**MNN1 Alpha-1,3-mannosyltransferase MNN1 in Saccharomyces cerevisiae**

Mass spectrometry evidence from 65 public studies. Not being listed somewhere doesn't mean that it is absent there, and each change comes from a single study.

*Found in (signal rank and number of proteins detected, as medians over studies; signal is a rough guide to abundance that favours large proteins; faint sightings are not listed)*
cultured cells [no. 1300 of 3400 (52 studies, middle half 960 to 1800)]

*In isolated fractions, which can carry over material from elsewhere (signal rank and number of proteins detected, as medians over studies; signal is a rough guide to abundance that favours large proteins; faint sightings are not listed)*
cultured cells, ER membranes, Elo3 immunoisolation [no. 49 of 2100 (1 study)]
cultured cells, carbonate-washed membranes [no. 63 of 2900 (1 study)]
cultured cells, crude membranes [no. 220 of 3500 (1 study)]
cultured cells, 12,000 g pellet [no. 270 of 3600 (1 study)]
cultured cells, 24,000 g pellet [no. 270 of 3400 (1 study)]
cultured cells, ER membranes, Rtn1 immunoisolation [no. 240 of 1600 (1 study)]
cultured cells, insoluble fraction [no. 450 of 3000 (2 studies, 380 to 520)]
cultured cells, vacuoles [no. 400 of 2100 (1 study)]
cultured cells, vacuolar membrane [no. 510 of 2600 (1 study)]
cultured cells, 78,000 g pellet [no. 530 of 2800 (1 study)]
cultured cells, 6,000 g pellet [no. 690 of 4000 (1 study)]
cultured cells, nucleus [no. 690 of 3400 (1 study)]
cultured cells, mitochondria [no. 720 of 3000 (1 study)]
cultured cells, 1,000 g pellet [no. 1000 of 3900 (1 study)]
cultured cells, chromatin [no. 1100 of 4000 (1 study)]
cultured cells, 3,000 g pellet [no. 1100 of 3900 (1 study)]

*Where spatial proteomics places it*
Golgi apparatus [yeast cells]
golgi apparatus [yeast cells]

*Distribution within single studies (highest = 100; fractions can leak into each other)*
fractions of cultured cells: carbonate-washed membranes 100, ER membranes, Rtn1 immunoisolation 89, crude membranes 47, whole 13
fractions of cultured cells: 12,000 g pellet 100, 24,000 g pellet 100, 6,000 g pellet 45, 78,000 g pellet 32, down to cytosol 1

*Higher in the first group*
Saccharomyces cerevisiae chemostat cultures at dilution rate 0.2 per hour; nitrogen limitation (C/N 30) vs carbon limitation: 3.5x (n=2)
Saccharomyces cerevisiae chemostat cultures at dilution rate 0.2 per hour; nitrogen limitation (C/N 50) vs carbon limitation: 3.3x (n=2)
Saccharomyces cerevisiae chemostat cultures at dilution rate 0.2 per hour; nitrogen limitation (C/N 115) vs carbon limitation: 2.6x (n=2)

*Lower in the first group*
glucose-limited chemostat cultures of Saccharomyces cerevisiae CEN.PK113-7D; two-compartment scale-down system with glucose gradients vs single well-mixed chemostat: 1.7x (n=18)
Saccharomyces cerevisiae cells grown in synthetic complete glucose medium; ups1Δ vs wild type: 2.3x (n=4)
Saccharomyces cerevisiae cells; 37 °C for 60 min vs 25 °C, Hsf1-depleted Msn2/4-deleted cells: 2.2x (n=3)
Saccharomyces cerevisiae BY4741 yeast cells; spe1 deletion vs wild type, both under 6 h nitrogen starvation: 3.1x (n=4)
formaldehyde cross-linked total lysate (low-speed clarified) of Saccharomyces cerevisiae cells expressing Myc-tagged Tpk3; heat stress (39 C) vs unstressed: 1.6x (n=3)
clarified lysate of Saccharomyces cerevisiae BY4742 cells from log-phase culture; desiccated and rehydrated soluble fraction vs total lysate: 2.5x (n=3)
Saccharomyces cerevisiae cells; ethanol vs glucose as carbon source, wild type: 5.3x (n=4)
whole cells of Saccharomyces cerevisiae strain BY4741; oleate vs glucose as carbon source: 1.7x (n=4)
haploid Saccharomyces cerevisiae cells grown in SCD medium; prior heat shock vs no heat shock, 1 h glucose starvation: 1.6x (n=4)
haploid Saccharomyces cerevisiae cells grown in SCD medium; prior heat shock vs no heat shock, 20 h glucose starvation: 1.7x (n=4)

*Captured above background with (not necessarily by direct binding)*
cobalt-affinity pull-downs from UV-irradiated Saccharomyces cerevisiae W303 cells; His-Hsc82 pull-down vs untagged strain pull-down: 2.4x (n=3)
anti-ALFA pull-downs from Saccharomyces cerevisiae cells; ALFA-tagged Lcb1 lacking transmembrane helix 1 pull-down vs untagged control pull-down: 2.5x (n=3)
GFP-Trap pull-downs from baker's yeast cells; Pwp2-GFP pull-down vs GFP alone, both with empty vector: 4.4x (n=4)
GFP-Trap pull-downs from baker's yeast cells; Pwp2-GFP pull-down vs GFP alone, both with b2-DHFR clogger induced: quantified only in Pwp2 clogger (n=4)
GFP-Trap pull-downs from baker's yeast cells; Utp18-GFP pull-down vs GFP alone, both with empty vector: 2.1x (n=4)

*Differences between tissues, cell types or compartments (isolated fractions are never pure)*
high-speed sedimentation fractions of cross-linked lysate of Saccharomyces cerevisiae cells expressing Myc-tagged Tpk3; pellet vs supernatant fraction, unstressed: 1.6x lower (n=3)
Saccharomyces cerevisiae cells expressing Elo3 bait grown in SCD complete medium; Elo3-isolated ER membranes vs whole cell lysate: 17x higher (n=3)
Saccharomyces cerevisiae cells expressing Rtn1 bait grown in SCD complete medium; Rtn1-isolated ER membranes vs whole cell lysate: 16x higher (n=3)